**26S proteasome non-ATPase regulatory subunit 12 (PSMD12) in Bos taurus [Q2KJ25]**

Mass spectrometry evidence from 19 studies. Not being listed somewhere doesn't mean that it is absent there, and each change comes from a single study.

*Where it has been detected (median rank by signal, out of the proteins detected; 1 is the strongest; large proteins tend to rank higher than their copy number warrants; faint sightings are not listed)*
• submandibular gland	no. 450 of 3100 (1 study)
• granulosa cells	no. 630 of 4100 (1 study)
• 8-12 cell embryo	no. 480 of 1600 (1 study)
• anterior pituitary	no. 760 of 3800 (1 study)
• blastocyst	no. 610 of 2200 (2 studies, 580 to 630)
• arcuate nucleus	no. 880 of 4300 (1 study)
• rumen epithelium	no. 740 of 3000 (1 study)
• kidney	no. 990 of 5200 (1 study)
• 4-6 cell embryo	no. 600 of 1600 (1 study)
• myoblasts	no. 1200 of 4800 (1 study)
• endometrial epithelial cells	no. 760 of 1700 (1 study)
• embryo	no. 960 of 1700 (1 study)
• testis	no. 1600 of 4400 (1 study)
• corpus luteum	no. 980 of 1700 (1 study)
• milk somatic cells	no. 980 of 1500 (1 study)
• MDBK cells	no. 1500 of 3100 (1 study)
• MDBK cells (Bos taurus with Caprine alphaherpesvirus 1)	no. 1500 of 3100 (1 study)
• sperm	no. 1200 of 1700 (3 studies, 860 to 1400)

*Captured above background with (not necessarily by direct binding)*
• MCP21 (anti-alpha2) pull-down vs OX8 control antibody pull-down [immunoprecipitates from bovine testis]: 5.6× (n=4)
• anti-alpha4s pull-down vs OX8 control antibody pull-down [immunoprecipitates from bovine testis]: 4× (n=4)